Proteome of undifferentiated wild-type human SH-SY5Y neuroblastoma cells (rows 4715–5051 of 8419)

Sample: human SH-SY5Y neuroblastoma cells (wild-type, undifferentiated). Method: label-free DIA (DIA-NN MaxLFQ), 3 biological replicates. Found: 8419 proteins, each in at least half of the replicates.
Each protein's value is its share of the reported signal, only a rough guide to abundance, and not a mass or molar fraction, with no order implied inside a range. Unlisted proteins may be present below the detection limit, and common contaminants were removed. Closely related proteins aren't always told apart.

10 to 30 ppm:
Gene,Protein
ABCC4,ATP-binding cassette sub-family C member 4
ABL2,Tyrosine-protein kinase ABL2
ACAD10,Acyl-CoA dehydrogenase family member 10
ACBD6,Acyl-CoA-binding domain-containing protein 6
ACOT8,Acyl-coenzyme A thioesterase 8
ADAM22,Disintegrin and metalloproteinase domain-containing protein 22
ADCY6,Adenylate cyclase type 6
ADH7,All-trans-retinol dehydrogenase [NAD(+)] ADH7
AGRN,Agrin
AHDC1,Transcription factor Gibbin
AKAP10,"A-kinase anchor protein 10, mitochondrial"
ANAPC2,Anaphase-promoting complex subunit 2
ANKRD1,Ankyrin repeat domain-containing protein 1
ANKRD52,Serine/threonine-protein phosphatase 6 regulatory ankyrin repeat subunit C
APOL2,Apolipoprotein L2
ARAF,Serine/threonine-protein kinase A-Raf
ARHGAP12,Rho GTPase-activating protein 12
ARK2N,Protein ARK2N
ARL10,ADP-ribosylation factor-like protein 10
ARSA,Arylsulfatase A
ARVCF,Splicing regulator ARVCF
ASDURF,ASNSD1 upstream open reading frame protein
ASTE1,Single-strand DNA endonuclease ASTE1
ATAD2,ATPase family AAA domain-containing protein 2
ATG13,Autophagy-related protein 13
ATG2B,Autophagy-related protein 2 homolog B
ATG4B,Cysteine protease ATG4B
ATG9A,Autophagy-related protein 9A
ATXN3,Ataxin-3
BAG5,BAG family molecular chaperone regulator 5
BAIAP2,BAR/IMD domain-containing adapter protein 2
BCL2L1,Bcl-2-like protein 1
BICC1,Protein bicaudal C homolog 1
BNIP2,BCL2/adenovirus E1B 19 kDa protein-interacting protein 2
BRD2,Bromodomain-containing protein 2
BRD7,Bromodomain-containing protein 7
BRD8,Bromodomain-containing protein 8
BRIP1,Fanconi anemia group J protein
C11orf54,Ester hydrolase C11orf54
C18orf32,UPF0729 protein C18orf32
C19orf47,Uncharacterized protein C19orf47
C2CD5,C2 domain-containing protein 5
C2orf69,Mitochondrial protein C2orf69
C5orf24,UPF0461 protein C5orf24
C9orf72,Guanine nucleotide exchange factor C9orf72
CCDC102A,Coiled-coil domain-containing protein 102A
CCDC127,Coiled-coil domain-containing protein 127
CCDC174,Coiled-coil domain-containing protein 174
CCDC92,Coiled-coil domain-containing protein 92
CCM2,Cerebral cavernous malformations 2 protein
CCS,Copper chaperone for superoxide dismutase
CDCA5,Sororin
CDK13,Cyclin-dependent kinase 13
CDK14,Cyclin-dependent kinase 14
CEP44,Centrosomal protein of 44 kDa
CEP78,Centrosomal protein of 78 kDa
CLCN3,H(+)/Cl(-) exchange transporter 3
CLK3,Dual specificity protein kinase CLK3
COA5,Cytochrome c oxidase assembly factor 5
COLGALT2,Procollagen galactosyltransferase 2
COMMD7,COMM domain-containing protein 7
COQ8A,"Atypical kinase COQ8A, mitochondrial"
COX7A2,"Cytochrome c oxidase subunit 7A2, mitochondrial"
CPNE2,Copine-2
CPT1C,Palmitoyl thioesterase CPT1C
CROCC,Rootletin
CROT,Peroxisomal carnitine O-octanoyltransferase
CRYL1,Lambda-crystallin homolog
CSTF2,Cleavage stimulation factor subunit 2
CTSS,Cathepsin S
CTU2,Cytoplasmic tRNA 2-thiolation protein 2
DCP1B,mRNA-decapping enzyme 1B
DCTPP1,dCTP pyrophosphatase 1
DDC,Aromatic-L-amino-acid decarboxylase
DDHD2,Triacylglycerol hydrolase DDHD2
DDX19B,ATP-dependent RNA helicase DDX19B
DDX59,Probable ATP-dependent RNA helicase DDX59
DENND2B,DENN domain-containing protein 2B
DHTKD1,2-oxoadipate dehydrogenase complex component E1
DHX34,Probable ATP-dependent RNA helicase DHX34
DICER1,Endoribonuclease Dicer
DNAJC16,DnaJ homolog subfamily C member 16
DNAJC30,"DnaJ homolog subfamily C member 30, mitochondrial"
DOHH,Deoxyhypusine hydroxylase
DPAGT1,UDP-N-acetylglucosamine--dolichyl-phosphate N-acetylglucosaminephosphotransferase
DPP10,Inactive dipeptidyl peptidase 10
DTWD2,tRNA-uridine aminocarboxypropyltransferase 2
DUS2,tRNA-dihydrouridine(20) synthase [NAD(P)+]-like
DYRK1A,Dual specificity tyrosine-phosphorylation-regulated kinase 1A
E2F4,Transcription factor E2F4
EHHADH,Peroxisomal bifunctional enzyme
EIF1AD,Probable RNA-binding protein EIF1AD
EIF4ENIF1,Eukaryotic translation initiation factor 4E transporter
ELP4,Elongator complex protein 4
EPS15,Epidermal growth factor receptor substrate 15
EPS8,Epidermal growth factor receptor kinase substrate 8
EVL,Ena/VASP-like protein
EXOC6,Exocyst complex component 6
EYA3,Protein phosphatase EYA3
EZH2,Histone-lysine N-methyltransferase EZH2
FAM169A,Soluble lamin-associated protein of 75 kDa
FANCD2,Fanconi anemia group D2 protein
FAP,Prolyl endopeptidase FAP
FBXW11,F-box/WD repeat-containing protein 11
FEZ2,Fasciculation and elongation protein zeta-2
FHL3,Four and a half LIM domains protein 3
FKRP,Ribitol 5-phosphate transferase FKRP
FMN1,Formin-1
FRMD4A,FERM domain-containing protein 4A
FTL,Ferritin light chain
GEM,GTP-binding protein GEM
GEMIN8,Gem-associated protein 8
GET1,Guided entry of tail-anchored proteins factor 1
GLA,Alpha-galactosidase A
GMEB2,Glucocorticoid modulatory element-binding protein 2
GPATCH1,G patch domain-containing protein 1
GPATCH11,G patch domain-containing protein 11
GPATCH2,G patch domain-containing protein 2
GPATCH8,G patch domain-containing protein 8
GPS2,G protein pathway suppressor 2
GTF2H4,General transcription factor IIH subunit 4
HDAC3,Histone deacetylase 3
HMCES,Abasic site processing protein HMCES
HSD17B7,3-keto-steroid reductase/17-beta-hydroxysteroid dehydrogenase 7
ICAM1,Intercellular adhesion molecule 1
ICE1,Little elongation complex subunit 1
IDUA,Alpha-L-iduronidase
IFT22,Intraflagellar transport protein 22 homolog
INA,Alpha-internexin
INHBA,Inhibin beta A chain
INPP1,Inositol polyphosphate 1-phosphatase
INTS2,Integrator complex subunit 2
INTS4,Integrator complex subunit 4
INTS5,Integrator complex subunit 5
IPO11,Importin-11
IRAK4,Interleukin-1 receptor-associated kinase 4
ISG20L2,Interferon-stimulated 20 kDa exonuclease-like 2
ITPKB,Inositol-trisphosphate 3-kinase B
JAG1,Protein jagged-1
JAK1,Tyrosine-protein kinase JAK1
JAM2,Junctional adhesion molecule B
JMJD8,JmjC domain-containing protein 8
KAT2A,Histone acetyltransferase KAT2A
KATNAL1,Katanin p60 ATPase-containing subunit A-like 1
KIAA0930,Uncharacterized protein KIAA0930
KIF1C,Kinesin-like protein KIF1C
KLF16,Krueppel-like factor 16
KLHL9,Kelch-like protein 9
KNL1,Outer kinetochore KNL1 complex subunit KNL1
KRI1,Protein KRI1 homolog
L2HGDH,"L-2-hydroxyglutarate dehydrogenase, mitochondrial"
L3MBTL3,Lethal(3)malignant brain tumor-like protein 3
LARP6,La-related protein 6
LENG1,Leukocyte receptor cluster member 1
LIMD1,LIM domain-containing protein 1
LOXL2,Lysyl oxidase homolog 2
LRCH4,Leucine-rich repeat and calponin homology domain-containing protein 4
MAN1A2,"Mannosyl-oligosaccharide 1,2-alpha-mannosidase IB"
MAP2K7,Dual specificity mitogen-activated protein kinase kinase 7
MARK3,MAP/microtubule affinity-regulating kinase 3
MAZ,Myc-associated zinc finger protein
MBD1,Methyl-CpG-binding domain protein 1
MBOAT2,Membrane-bound glycerophospholipid O-acyltransferase 2
MCM3AP,Germinal-center associated nuclear protein
MCUR1,Mitochondrial calcium uniporter regulator 1
MEAK7,MTOR-associated protein MEAK7
MED16,Mediator of RNA polymerase II transcription subunit 16
MED4,Mediator of RNA polymerase II transcription subunit 4
MEF2D,Myocyte-specific enhancer factor 2D
MFF,Mitochondrial fission factor
MFSD10,Major facilitator superfamily domain-containing protein 10
MGAT1,"Alpha-1,3-mannosyl-glycoprotein 2-beta-N-acetylglucosaminyltransferase"
MIS12,Protein MIS12 homolog
MMACHC,Cyanocobalamin reductase / alkylcobalamin dealkylase
MOB3A,MOB kinase activator 3A
MSH3,DNA mismatch repair protein Msh3
MTRES1,Mitochondrial transcription rescue factor 1
MTX3,Metaxin-3
MXRA7,Matrix-remodeling-associated protein 7
NAA40,N-alpha-acetyltransferase 40
NAGLU,Alpha-N-acetylglucosaminidase
NCKIPSD,NCK-interacting protein with SH3 domain
NCOA7,Nuclear receptor coactivator 7
NFKBIB,NF-kappa-B inhibitor beta
NFXL1,NF-X1-type zinc finger protein NFXL1
NKAP,NF-kappa-B-activating protein
NMT2,Glycylpeptide N-tetradecanoyltransferase 2
NOL8,Nucleolar protein 8
NRP1,Neuropilin-1
NSMCE2,E3 SUMO-protein ligase NSE2
NUDT16,U8 snoRNA-decapping enzyme
NUP62,Nuclear pore glycoprotein p62
NUSAP1,Nucleolar and spindle-associated protein 1
NVL,Nuclear valosin-containing protein-like
OGFOD3,2-oxoglutarate and iron-dependent oxygenase domain-containing protein 3
OPA3,Optic atrophy 3 protein
ORC4,Origin recognition complex subunit 4
P2RX4,P2X purinoceptor 4
PARS2,"Probable proline--tRNA ligase, mitochondrial"
PAXBP1,PAX3- and PAX7-binding protein 1
PCBD2,Pterin-4-alpha-carbinolamine dehydratase 2
PCIF1,mRNA (2'-O-methyladenosine-N(6)-)-methyltransferase
PCK2,"Phosphoenolpyruvate carboxykinase [GTP], mitochondrial"
PHF14,PHD finger protein 14
PHIP,PH-interacting protein
PHKA1,"Phosphorylase b kinase regulatory subunit alpha, skeletal muscle isoform"
PHKB,Phosphorylase b kinase regulatory subunit beta
PHYHIPL,Phytanoyl-CoA hydroxylase-interacting protein-like
PIBF1,Progesterone-induced-blocking factor 1
PICK1,PRKCA-binding protein
PIM2,Serine/threonine-protein kinase pim-2
PIP4P1,"Type 1 phosphatidylinositol 4,5-bisphosphate 4-phosphatase"
PITPNC1,Cytoplasmic phosphatidylinositol transfer protein 1
PLAT,Tissue-type plasminogen activator
PLPP3,Phospholipid phosphatase 3
PM20D2,Xaa-Arg dipeptidase
PNKD,Probable thioesterase PNKD
POMGNT1,"Protein O-linked-mannose beta-1,2-N-acetylglucosaminyltransferase 1"
PPFIA1,Liprin-alpha-1
PRCC,Proline-rich protein PRCC
PRKAB1,5'-AMP-activated protein kinase subunit beta-1
PRUNE1,Exopolyphosphatase PRUNE1
PSMB9,Proteasome subunit beta type-9
PTPRJ,Receptor-type tyrosine-protein phosphatase eta
PUDP,Pseudouridine-5'-phosphatase
PXK,PX domain-containing protein kinase-like protein
RAB43,Ras-related protein Rab-43
RABGAP1L,Rab GTPase-activating protein 1-like
RALGAPB,Ral GTPase-activating protein subunit beta
RB1CC1,RB1-inducible coiled-coil protein 1
RBM45,RNA-binding protein 45
RBMS1,"RNA-binding motif, single-stranded-interacting protein 1"
RECQL5,ATP-dependent DNA helicase Q5
RETREG2,Reticulophagy regulator 2
RHBDD1,Rhomboid-related protein 4
RIGI,Antiviral innate immune response receptor RIG-I
RINT1,RAD50-interacting protein 1
RIOK1,Serine/threonine-protein kinase RIO1
RNASET2,Ribonuclease T2
RNF141,RING finger protein 141
RNFT2,E3 ubiquitin-protein ligase RNFT2
ROR2,Tyrosine-protein kinase transmembrane receptor ROR2
RP9,Retinitis pigmentosa 9 protein
RPP25,Ribonuclease P protein subunit p25
RPS6KA1,Ribosomal protein S6 kinase alpha-1
RPS6KB2,Ribosomal protein S6 kinase beta-2
RSAD1,"Radical S-adenosyl methionine domain-containing protein 1, mitochondrial"
RSL24D1,Probable ribosome biogenesis protein RLP24
SAMD9,Sterile alpha motif domain-containing protein 9
SERINC1,Serine incorporator 1
SERPINB8,Serpin B8
SETDB1,Histone-lysine N-methyltransferase SETDB1
SFXN4,Sideroflexin-4
SGCB,Beta-sarcoglycan
SGCD,Delta-sarcoglycan
SH3BGRL,Adapter SH3BGRL
SH3BP1,SH3 domain-binding protein 1
SHTN1,Shootin-1
SIAE,Sialate O-acetylesterase
SIPA1,Signal-induced proliferation-associated protein 1
SLC17A5,Sialin
SLC25A29,Mitochondrial basic amino acids transporter
SLC30A9,"Proton-coupled zinc antiporter SLC30A9, mitochondrial"
SLC38A2,Sodium-coupled neutral amino acid symporter 2
SLC6A6,Sodium- and chloride-dependent taurine transporter
SMCR8,Guanine nucleotide exchange protein SMCR8
SMG1,Serine/threonine-protein kinase SMG1
SMURF2,E3 ubiquitin-protein ligase SMURF2
SNX15,Sorting nexin-15
SNX7,Sorting nexin-7
SPC24,Kinetochore protein Spc24
SPTBN2,"Spectrin beta chain, non-erythrocytic 2"
SPTY2D1,Protein SPT2 homolog
SRCAP,Helicase SRCAP
STARD13,StAR-related lipid transfer protein 13
STEEP1,STING ER exit protein
STK25,Serine/threonine-protein kinase 25
STX10,Syntaxin-10
STX3,Syntaxin-3
STXBP5,Syntaxin-binding protein 5
SYNRG,Synergin gamma
TAF12,Transcription initiation factor TFIID subunit 12
TAF2,Transcription initiation factor TFIID subunit 2
TARS3,"Threonine--tRNA ligase 2, cytoplasmic"
TBC1D10A,TBC1 domain family member 10A
TBPL1,TATA box-binding protein-like 1
TCF12,Transcription factor 12
TDP2,Tyrosyl-DNA phosphodiesterase 2
TFDP2,Transcription factor Dp-2
TLCD3A,TLC domain-containing protein 3A
TMEM161A,Transmembrane protein 161A
TMEM177,Transmembrane protein 177
TMEM223,Transmembrane protein 223
TMEM245,Transmembrane protein 245
TMEM63A,Mechanosensitive cation channel TMEM63A
TMEM65,Transmembrane protein 65
TMPPE,Transmembrane protein with metallophosphoesterase domain
TOMM40L,Mitochondrial import receptor subunit TOM40B
TRABD,TraB domain-containing protein
TRAFD1,TRAF-type zinc finger domain-containing protein 1
TRIM26,Tripartite motif-containing protein 26
TRMU,Mitochondrial tRNA-specific 2-thiouridylase 1
TSC22D2,TSC22 domain family protein 2
TSC22D4,TSC22 domain family protein 4
TSTD1,Thiosulfate:glutathione sulfurtransferase
TTC21B,Tetratricopeptide repeat protein 21B
TTPAL,Alpha-tocopherol transfer protein-like
TUFT1,Tuftelin
UBAP1,Ubiquitin-associated protein 1
UBASH3B,Ubiquitin-associated and SH3 domain-containing protein B
UCK1,Uridine-cytidine kinase 1
UFSP2,Ufm1-specific protease 2
URGCP,Up-regulator of cell proliferation
URI1,Unconventional prefoldin RPB5 interactor 1
USP1,Ubiquitin carboxyl-terminal hydrolase 1
USP28,Ubiquitin carboxyl-terminal hydrolase 28
USP3,Ubiquitin carboxyl-terminal hydrolase 3
USP32,Ubiquitin carboxyl-terminal hydrolase 32
VIRMA,Protein virilizer homolog
VPS28,Vacuolar protein sorting-associated protein 28 homolog
WDR13,WD repeat-containing protein 13
WDR89,WD repeat-containing protein 89
WDR91,WD repeat-containing protein 91
WDTC1,WD and tetratricopeptide repeats protein 1
YES1,Tyrosine-protein kinase Yes
ZBTB18,Zinc finger and BTB domain-containing protein 18
ZBTB7A,Zinc finger and BTB domain-containing protein 7A
ZCCHC17,Zinc finger CCHC domain-containing protein 17
ZDHHC13,Palmitoyltransferase ZDHHC13
ZFP91,E3 ubiquitin-protein ligase ZFP91
ZNF280C,Zinc finger protein 280C
ZNF346,Zinc finger protein 346
ZNF644,Zinc finger protein 644
ZNF768,Zinc finger protein 768
ZNHIT2,Zinc finger HIT domain-containing protein 2
ZNHIT6,Box C/D snoRNA protein 1
ZWINT,Outer kinetochore KNL1 complex subunit ZWINT